**Effect of excess copper on the Rhodobacter capsulatus SB1003 proteome**

Rhodobacter capsulatus cells were grown semi-aerobically in minimal medium supplemented to 5 µM copper and compared with cells in the standard medium containing about 0.3 µM copper. Bacteria commonly answer copper excess by inducing periplasmic multicopper oxidases, which oxidise Cu(I) to the less toxic Cu(II), together with other copper-handling proteins.

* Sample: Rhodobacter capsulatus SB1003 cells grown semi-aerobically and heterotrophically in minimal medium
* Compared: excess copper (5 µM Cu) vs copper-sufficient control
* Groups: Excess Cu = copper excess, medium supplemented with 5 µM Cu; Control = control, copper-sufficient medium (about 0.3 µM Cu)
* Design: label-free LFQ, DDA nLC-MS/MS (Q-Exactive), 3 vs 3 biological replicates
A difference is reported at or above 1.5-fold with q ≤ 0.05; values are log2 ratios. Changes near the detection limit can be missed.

Of 1939 proteins compared, 7 were higher and 2 lower in “Excess Cu” than in “Control”.

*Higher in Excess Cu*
RCAP_rcc02110 (D5AV58_RHOCB Multicopper oxidase family protein): +8.5, 3/3 agree; RCAP_rcc02109 (DUF411 domain-containing protein): +6.1, 3/3 agree; RCAP_rcc01932 (D5AUN7_RHOCB Glycosyl transferase, family 4): +2.8, 3/3 agree; RCAP_rcc01047 (D5AR01_RHOCB Iron siderophore/cobalamin ABC transporter, periplasmic iron siderophore/cobalamin-binding protein): +1.9, 3/3 agree.

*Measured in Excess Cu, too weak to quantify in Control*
hmuT (D5AKL9_RHOCB Hemin ABC transporter, periplasmic hemin-binding protein): 3/3 replicates; iscA (D5ATQ5_RHOCB Iron-sulfur cluster assembly accessory protein): 3/3 replicates; RCAP_rcc00880 (D5AQ58_RHOCB CHAP domain protein): 3/3 replicates.

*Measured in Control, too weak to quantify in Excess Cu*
RCAP_rcc02952 (D5APW0_RHOCB Conserved domain protein): 3/3 replicates; RCAP_rcc02139 (D5AV87_RHOCB Methyl-accepting chemotaxis protein): 3/3 replicates.

The largest rise is in a multicopper oxidase, followed by a DUF411 domain protein encoded by the adjacent gene, consistent with induction of a copper-tolerance system. A periplasmic hemin-binding protein and the iron-sulfur cluster assembly protein IscA are detected only with extra copper, which may reflect copper interfering with iron and iron-sulfur metabolism.